Danio rerio ralbb (small monomeric GTPase)

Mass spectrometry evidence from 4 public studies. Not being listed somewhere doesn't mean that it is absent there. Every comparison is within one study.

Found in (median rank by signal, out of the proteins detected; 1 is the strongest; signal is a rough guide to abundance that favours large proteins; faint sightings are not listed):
* liver: rank 1900 of 5200 (1 study)
* PAC2 cells: rank 2200 of 6400 (1 study)
* larval trunk: rank 2800 of 5700 (1 study)
* larva: rank 4200 of 6000 (1 study)